# Escherichia coli artJ (ABC transporter arginine-binding protein 1)

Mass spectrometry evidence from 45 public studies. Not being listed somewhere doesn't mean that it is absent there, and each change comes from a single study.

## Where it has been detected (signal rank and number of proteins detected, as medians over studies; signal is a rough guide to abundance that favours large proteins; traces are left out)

- cultured cells	rank 710 of 1800 (40 studies, middle half 260 to 1100)
- cultured cells (Escherichia coli with Piromyces finnis)	rank 880 of 1600 (1 study)
- cultured cells (Escherichia coli with Escherichia virus T7)	rank 1500 of 2700 (1 study)
- biofilm	rank 1700 of 2400 (1 study)

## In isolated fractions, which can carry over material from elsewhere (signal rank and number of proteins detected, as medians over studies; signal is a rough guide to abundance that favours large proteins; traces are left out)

- culture medium (Escherichia phage lambda with Escherichia coli)	rank 150 of 1500 (1 study)
- cultured cells, insoluble fraction	rank 200 of 2100 (1 study)
- cultured cells, protein aggregates	rank 370 of 2400 (1 study)
- cultured cells, soluble fraction	rank 410 of 2100 (1 study)

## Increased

- norvaline added vs no addition, editing-deficient IleRS with clpB deletion [Escherichia coli K-12 cells]: 1.8-fold (n=4)
- human serum vs RPMI medium, 2 h [Escherichia coli clinical strain B36 cells]: 12-fold (n=6)
- human serum vs RPMI medium, 2 h [Escherichia coli clinical strain MS14384 cells]: 4.4-fold (n=6)
- human serum vs RPMI medium, 2 h [Escherichia coli clinical strain MS14387 cells]: 1.6-fold (n=6)
- early stationary phase vs exponential phase [Escherichia coli K-12 DH5α cells grown in M9LB medium]: 7-fold (n=3)
- early stationary phase vs exponential phase [OOPS interphase (protein-RNA adducts) from UV-cross-linked Escherichia coli K-12 DH5α cells grown in M9LB medium]: 2.9-fold (n=3)
- hfq deletion vs wild type [Escherichia coli K-12 MG1655 cells grown in Gutnick minimal medium and nitrogen-starved for 24 h]: 1.6-fold (n=3)
- K4M-derived strains (cnFDH) vs K4e parent (psFDH), during mevalonate production [formatotrophic engineered Escherichia coli strains carrying a mevalonate pathway plasmid, grown on formate and glucose]: 1.7-fold (n=4)
- K4M* strain vs K4e parental strain, during mevalonate production [engineered formatotrophic Escherichia coli K4 strains carrying the mevalonate pathway plasmid]: 1.9-fold (n=4)
- evolved K4Me1 vs K4e parental strain, during mevalonate production [engineered formatotrophic Escherichia coli K4 strains carrying the mevalonate pathway plasmid]: 1.8-fold (n=4)
- evolved K4Me2 vs K4e parental strain, during mevalonate production [engineered formatotrophic Escherichia coli K4 strains carrying the mevalonate pathway plasmid]: 1.6-fold (n=4)
- K4M* strain vs K4e parental strain [engineered formatotrophic Escherichia coli K4 strains]: 1.7-fold (n=3); this study has 2 more such comparisons
- argR deletion vs wild type, both in glucose [Escherichia coli BW25113 cells grown in M9 minimal medium]: 5.2-fold (n=3)
- argR deletion vs wild type, both in glucose plus L-arginine [Escherichia coli BW25113 cells grown in M9 minimal medium]: 80-fold (n=3)
- argR deletion vs wild type, both in glucose plus casamino acids [Escherichia coli BW25113 cells grown in M9 minimal medium]: 93-fold (n=3)
- Resc4 expression vs natural metC expression [soluble fraction of E. coli delta metC cells grown in minimal medium to stationary phase]: 1.5-fold (n=3)
- 0.5 mM IPTG vs no IPTG, phaB plasmid [engineered E. coli strain MX203 cultures]: 1.5-fold (n=3)

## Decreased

- 90 min outgrowth vs stationary phase (0 min) [Escherichia coli K-12 cells growing in LB]: 5.6-fold (n=2)
- exponential phase vs lag phase [Escherichia coli K-12 DH5α cells grown in M9LB medium]: 1.7-fold (n=3)
- exponential phase vs lag phase [OOPS interphase (protein-RNA adducts) from UV-cross-linked Escherichia coli K-12 DH5α cells grown in M9LB medium]: 1.6-fold (n=3)
- nitroxoline-resistant mutant M1 vs wild type [Escherichia coli ATCC 25922 grown to early stationary phase in Mueller-Hinton broth]: 2.1-fold (n=4)
- nitroxoline-resistant mutant M7 vs wild type [Escherichia coli ATCC 25922 grown to early stationary phase in Mueller-Hinton broth]: 2.1-fold (n=4)
- lon E240K suppressor vs rnpA49 parent, both at 30 C [Escherichia coli K-12 MG1655 cultures]: 1.3-fold (n=2)
- glucose plus L-arginine vs glucose only, wild type [Escherichia coli BW25113 cells grown in M9 minimal medium]: 16-fold (n=3)
- glucose plus casamino acids vs glucose only, wild type [Escherichia coli BW25113 cells grown in M9 minimal medium]: 35-fold (n=3)
- glucose plus casamino acids vs glucose only, argR deletion [Escherichia coli BW25113 cells grown in M9 minimal medium]: 1.9-fold (n=3)
- glucose plus L-arginine vs glucose only, strain LY177 [Escherichia coli cells grown in M9 minimal medium]: 13-fold (n=3)
- glucose plus casamino acids vs glucose only, strain LY177 [Escherichia coli cells grown in M9 minimal medium]: 24-fold (n=3)
- tolC ybjP double deletion vs wild type, stationary phase [Escherichia coli BW25113 cells grown in Mueller Hinton broth, stationary phase]: 1.7-fold (n=3)